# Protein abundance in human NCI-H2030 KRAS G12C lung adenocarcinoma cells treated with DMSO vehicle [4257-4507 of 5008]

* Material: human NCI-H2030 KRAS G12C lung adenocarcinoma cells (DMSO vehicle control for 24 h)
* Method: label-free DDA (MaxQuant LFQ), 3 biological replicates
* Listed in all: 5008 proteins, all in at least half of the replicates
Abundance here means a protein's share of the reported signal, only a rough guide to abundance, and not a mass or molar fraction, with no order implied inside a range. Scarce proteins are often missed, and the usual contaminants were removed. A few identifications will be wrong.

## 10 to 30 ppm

| Gene | Name |
| --- | --- |
| ABI2 | Abl interactor 2 |
| ACSS1 | Acetyl-coenzyme A synthetase 2-like, mitochondrial |
| AFTPH | Aftiphilin |
| AIDA | Axin interactor, dorsalization-associated protein |
| ALDH5A1 | Succinate-semialdehyde dehydrogenase, mitochondrial |
| ALG13 | UDP-N-acetylglucosamine transferase subunit ALG13 |
| ALKBH2 | DNA oxidative demethylase ALKBH2 |
| AMIGO2 | Amphoterin-induced protein 2 |
| ANGEL1 | Protein angel homolog 1 |
| ANKRD17 | Ankyrin repeat domain-containing protein 17 |
| AP4E1 | AP-4 complex subunit epsilon-1 |
| APPL2 | DCC-interacting protein 13-beta |
| ARAF | Serine/threonine-protein kinase A-Raf |
| ARFGAP2 | ADP-ribosylation factor GTPase-activating protein 2 |
| ARHGEF10 | Rho guanine nucleotide exchange factor 10 |
| ARPP19 | cAMP-regulated phosphoprotein 19 |
| ARRB2 | Beta-arrestin-2 |
| ASRGL1 | Isoaspartyl peptidase/L-asparaginase |
| ATN1 | Atrophin-1 |
| BACC1 | BPTF-associated chromatin complex component 1 |
| BAZ1A | Bromodomain adjacent to zinc finger domain protein 1A |
| BOLA3 | BolA-like protein 3 |
| BRD3 | Bromodomain-containing protein 3 |
| BSDC1 | BSD domain-containing protein 1 |
| BUB1B | Mitotic checkpoint serine/threonine-protein kinase BUB1 beta |
| CACNA2D1 | Voltage-dependent calcium channel subunit alpha-2/delta-1 |
| CAMLG | Guided entry of tail-anchored proteins factor CAMLG |
| CAMSAP2 | Calmodulin-regulated spectrin-associated protein 2 |
| CASK | Peripheral plasma membrane protein CASK |
| CCDC134 | Coiled-coil domain-containing protein 134 |
| CCS | Copper chaperone for superoxide dismutase |
| CDK4 | Cyclin-dependent kinase 4 |
| CDKN2AIP | CDKN2A-interacting protein |
| CFAP36 | Cilia- and flagella-associated protein 36 |
| CHAF1B | Chromatin assembly factor 1 subunit B |
| CHEK1 | Serine/threonine-protein kinase Chk1 |
| CHST14 | Carbohydrate sulfotransferase 14 |
| CHTF18 | Chromosome transmission fidelity protein 18 homolog |
| CLASRP | CLK4-associating serine/arginine rich protein |
| COA6 | Cytochrome c oxidase assembly factor 6 homolog |
| COG6 | Conserved oligomeric Golgi complex subunit 6 |
| COMMD9 | COMM domain-containing protein 9 |
| CRELD1 | Protein disulfide isomerase CRELD1 |
| CTNNAL1 | Alpha-catulin |
| CUL7 | Cullin-7 |
| CWC25 | Pre-mRNA-splicing factor CWC25 homolog |
| DCAF1 | DDB1- and CUL4-associated factor 1 |
| DDHD1 | Phospholipase DDHD1 |
| DERPC | Decreased expression in renal and prostate cancer protein |
| DGAT1 | Diacylglycerol O-acyltransferase 1 |
| DLG1 | Disks large homolog 1 |
| DNAJB12 | DnaJ homolog subfamily B member 12 |
| DNAL1 | Dynein axonemal light chain 1 |
| DNASE1L1 | Deoxyribonuclease-1-like 1 |
| DPH6 | Diphthine--ammonia ligase |
| EGLN1 | Egl nine homolog 1 |
| EP300 | Histone acetyltransferase p300 |
| ERF | ETS domain-containing transcription factor ERF |
| ETFDH | Electron transfer flavoprotein-ubiquinone oxidoreductase, mitochondrial |
| FAM111B | Serine protease FAM111B |
| FAM169A | Soluble lamin-associated protein of 75 kDa |
| FAM83D | Protein FAM83D |
| FBXO30 | F-box only protein 30 |
| FBXO7 | F-box only protein 7 |
| FCHO2 | F-BAR domain only protein 2 |
| FMC1 | Protein FMC1 homolog |
| FOSL2 | Fos-related antigen 2 |
| GCA | Grancalcin |
| GGA2 | ADP-ribosylation factor-binding protein GGA2 |
| GGPS1 | Geranylgeranyl pyrophosphate synthase |
| GINS1 | DNA replication complex GINS protein PSF1 |
| GINS4 | DNA replication complex GINS protein SLD5 |
| GIT2 | ARF GTPase-activating protein GIT2 |
| GOLGA4 | Golgin subfamily A member 4 |
| GORASP1 | Golgi reassembly-stacking protein 1 |
| GPRIN1 | G protein-regulated inducer of neurite outgrowth 1 |
| GPT2 | Alanine aminotransferase 2 |
| GPX1 | Glutathione peroxidase 1 |
| GRB14 | Growth factor receptor-bound protein 14 |
| GTF3C5 | General transcription factor 3C polypeptide 5 |
| HEATR5A | HEAT repeat-containing protein 5A |
| HEATR5B | HEAT repeat-containing protein 5B |
| HMCES | Abasic site processing protein HMCES |
| HPDL | 4-hydroxyphenylpyruvate dioxygenase-like protein |
| HPS6 | BLOC-2 complex member HPS6 |
| HSD3B7 | 3 beta-hydroxysteroid dehydrogenase type 7 |
| HSF1 | Heat shock factor protein 1 |
| HSPA12A | Heat shock 70 kDa protein 12A |
| IGSF8 | Immunoglobulin superfamily member 8 |
| INPP5A | Inositol polyphosphate-5-phosphatase A |
| INTS4 | Integrator complex subunit 4 |
| IRF9 | Interferon regulatory factor 9 |
| KIAA1143 | Uncharacterized protein KIAA1143 |
| KIAA1217 | Sickle tail protein homolog |
| KIF15 | Kinesin-like protein KIF15 |
| KMO | Kynurenine 3-monooxygenase |
| KNOP1 | Lysine-rich nucleolar protein 1 |
| KNSTRN | Small kinetochore-associated protein |
| LAMTOR2 | Ragulator complex protein LAMTOR2 |
| LGALS8 | Galectin-8 |
| LHPP | Phospholysine phosphohistidine inorganic pyrophosphate phosphatase |
| LPCAT2 | Lysophosphatidylcholine acyltransferase 2 |
| LRP10 | Low-density lipoprotein receptor-related protein 10 |
| LRRC41 | Leucine-rich repeat-containing protein 41 |
| MAD1L1 | Mitotic spindle assembly checkpoint protein MAD1 |
| MAEA | E3 ubiquitin-protein transferase MAEA |
| MAN1B1 | Endoplasmic reticulum mannosyl-oligosaccharide 1,2-alpha-mannosidase |
| MAP1A | Microtubule-associated protein 1A |
| MAP4K3 | Mitogen-activated protein kinase kinase kinase kinase 3 |
| MAPKAP1 | Target of rapamycin complex 2 subunit MAPKAP1 |
| MBD3 | Methyl-CpG-binding domain protein 3 |
| MCCC1 | Methylcrotonoyl-CoA carboxylase subunit alpha, mitochondrial |
| MED17 | Mediator of RNA polymerase II transcription subunit 17 |
| MED18 | Mediator of RNA polymerase II transcription subunit 18 |
| MED23 | Mediator of RNA polymerase II transcription subunit 23 |
| MED25 | Mediator of RNA polymerase II transcription subunit 25 |
| MED4 | Mediator of RNA polymerase II transcription subunit 4 |
| MICALL1 | MICAL-like protein 1 |
| MICU2 | Calcium uptake protein 2, mitochondrial |
| MIF4GD | MIF4G domain-containing protein |
| MIOS | GATOR2 complex protein MIOS |
| MLST8 | Target of rapamycin complex subunit LST8 |
| MPDZ | Multiple PDZ domain protein |
| MPHOSPH6 | M-phase phosphoprotein 6 |
| MRPL40 | Large ribosomal subunit protein mL40 |
| MRPS10 | Small ribosomal subunit protein uS10m |
| MSRA | Mitochondrial peptide methionine sulfoxide reductase |
| MTM1 | Myotubularin |
| MTMR12 | Myotubularin-related protein 12 |
| MYO9B | Unconventional myosin-IXb |
| NAT14 | Probable N-acetyltransferase 14 |
| NECAP1 | Adaptin ear-binding coat-associated protein 1 |
| NEIL2 | Endonuclease 8-like 2 |
| NIPA1 | Magnesium transporter NIPA1 |
| NIPSNAP3A | Protein NipSnap homolog 3A |
| NPC1 | NPC intracellular cholesterol transporter 1 |
| NSMAF | Protein FAN |
| NT5DC3 | 5'-nucleotidase domain-containing protein 3 |
| NUDT16L1 | Tudor-interacting repair regulator protein |
| OTUD4 | OTU domain-containing protein 4 |
| OTUD7B | OTU domain-containing protein 7B |
| PALS2 | Protein PALS2 |
| PCLAF | PCNA-associated factor |
| PCMTD1 | Protein-L-isoaspartate O-methyltransferase domain-containing protein 1 |
| PDXP | Chronophin |
| PHF3 | PHD finger protein 3 |
| PHYHIPL | Phytanoyl-CoA hydroxylase-interacting protein-like |
| PLEKHG3 | Pleckstrin homology domain-containing family G member 3 |
| PMS2 | Mismatch repair endonuclease PMS2 |
| POLR3A | DNA-directed RNA polymerase III subunit RPC1 |
| POLR3C | DNA-directed RNA polymerase III subunit RPC3 |
| PPIL2 | RING-type E3 ubiquitin-protein ligase PPIL2 |
| PPP1R9B | Neurabin-2 |
| PPP4R3B | Serine/threonine-protein phosphatase 4 regulatory subunit 3B |
| PRKAG2 | 5'-AMP-activated protein kinase subunit gamma-2 |
| PRKCD | Protein kinase C delta type |
| PRMT7 | Protein arginine N-methyltransferase 7 |
| PRPF18 | Pre-mRNA-splicing factor 18 |
| PTP4A2 | Protein tyrosine phosphatase type IVA 2 |
| PYM1 | Partner of Y14 and mago |
| RABGAP1 | Rab GTPase-activating protein 1 |
| RALGAPA1 | Ral GTPase-activating protein subunit alpha-1 |
| RB1 | Retinoblastoma-associated protein |
| RBM33 | RNA-binding protein 33 |
| RBM38/RBM24 | RNA-binding protein 38 |
| REEP6 | Receptor expression-enhancing protein 6 |
| REL | Proto-oncogene c-Rel |
| RFLNB | Refilin-B |
| RFX1 | MHC class II regulatory factor RFX1 |
| RHOB | Rho-related GTP-binding protein RhoB |
| RNASEH1 | Ribonuclease H1 |
| RNASEH2A | Ribonuclease H2 subunit A |
| RNASEH2B | Ribonuclease H2 subunit B |
| RNF121 | E3 ubiquitin ligase RNF121 |
| RNF14 | E3 ubiquitin-protein ligase RNF14 |
| RRP36 | Ribosomal RNA processing protein 36 homolog |
| SFSWAP | Splicing factor, suppressor of white-apricot homolog |
| SIAE | Sialate O-acetylesterase |
| SIRT2 | NAD-dependent protein deacetylase sirtuin-2 |
| SLC17A5 | Sialin |
| SLC25A15 | Mitochondrial ornithine transporter 1 |
| SLC25A29 | Mitochondrial basic amino acids transporter |
| SLC25A32 | Solute carrier family 25 member 32 |
| SLC27A2 | Long-chain fatty acid transport protein 2 |
| SLC30A6 | Zinc transporter 6 |
| SLC39A6 | Zinc transporter ZIP6 |
| SLC9A1 | Sodium/hydrogen exchanger 1 |
| SLMAP | Sarcolemmal membrane-associated protein |
| SMARCAL1 | SWI/SNF-related matrix-associated actin-dependent regulator of chromatin subfamily A-like protein 1 |
| SMIM20 | Small integral membrane protein 20 |
| SMYD2 | N-lysine methyltransferase SMYD2 |
| SNX33 | Sorting nexin-33 |
| SNX7 | Sorting nexin-7 |
| SOS1 | Son of sevenless homolog 1 |
| SOX15 | Transcription factor SOX-15 |
| SP100 | Nuclear autoantigen Sp-100 |
| SPOUT1 | 28S rRNA (uridine-N(3))-methyltransferase |
| SRGAP1 | SLIT-ROBO Rho GTPase-activating protein 1 |
| SSH3 | Protein phosphatase Slingshot homolog 3 |
| ST7 | Suppressor of tumorigenicity 7 protein |
| STAMBPL1 | AMSH-like protease |
| STX17 | Syntaxin-17 |
| STX18 | Syntaxin-18 |
| STX6 | Syntaxin-6 |
| SUDS3 | Sin3 histone deacetylase corepressor complex component SDS3 |
| SYDE1 | Rho GTPase-activating protein SYDE1 |
| SZRD1 | SUZ RNA-binding domain-containing |
| TAB1 | TGF-beta-activated kinase 1 and MAP3K7-binding protein 1 |
| TACC3 | Transforming acidic coiled-coil-containing protein 3 |
| TAF5 | Transcription initiation factor TFIID subunit 5 |
| TAF9 | Transcription initiation factor TFIID subunit 9 |
| TANGO6 | Transport and Golgi organization protein 6 homolog |
| TBC1D10B | TBC1 domain family member 10B |
| TBC1D23 | TBC1 domain family member 23 |
| TBC1D8B | TBC1 domain family member 8B |
| TCAF1 | TRPM8 channel-associated factor 1 |
| TCEAL4 | Transcription elongation factor A protein-like 4 |
| TDP1 | Tyrosyl-DNA phosphodiesterase 1 |
| TIMELESS | Protein timeless homolog |
| TLK1 | Serine/threonine-protein kinase tousled-like 1 |
| TMA16 | Translation machinery-associated protein 16 |
| TMEM106B | Transmembrane protein 106B |
| TMEM68 | DGAT1/2-independent enzyme synthesizing storage lipids |
| TP53BP2 | Apoptosis-stimulating of p53 protein 2 |
| TRIM3 | Tripartite motif-containing protein 3 |
| TRIOBP | TRIO and F-actin-binding protein |
| TSC22D2 | TSC22 domain family protein 2 |
| TSEN15 | tRNA-splicing endonuclease subunit Sen15 |
| TTC5 | Tetratricopeptide repeat protein 5 |
| TTK | Dual specificity protein kinase TTK |
| TUBGCP4 | Gamma-tubulin complex component 4 |
| ULBP2/RAET1G/RAET1L | UL16-binding protein 2 |
| UNC119B | Protein unc-119 homolog B |
| UPF3B | Regulator of nonsense transcripts 3B |
| USP16 | Ubiquitin carboxyl-terminal hydrolase 16 |
| USP28 | Ubiquitin carboxyl-terminal hydrolase 28 |
| VPS39 | Vam6/Vps39-like protein |
| WDFY1 | WD repeat and FYVE domain-containing protein 1 |
| WDR54 | WD repeat-containing protein 54 |
| WDR76 | WD repeat-containing protein 76 |
| WIPF2 | WAS/WASL-interacting protein family member 2 |
| WIPI2 | WD repeat domain phosphoinositide-interacting protein 2 |
| XIAP | E3 ubiquitin-protein ligase XIAP |
| YJU2 | Splicing factor YJU2 |
| ZC3H7A | Zinc finger CCCH domain-containing protein 7A |
| ZFYVE16 | Zinc finger FYVE domain-containing protein 16 |
| ZMAT2 | Zinc finger matrin-type protein 2 |
| ZMYM1 | Zinc finger MYM-type protein 1 |
| ZNF143 | Zinc finger protein 143 |
| ZNF428 | Zinc finger protein 428 |
| ZNF598 | E3 ubiquitin-protein ligase ZNF598 |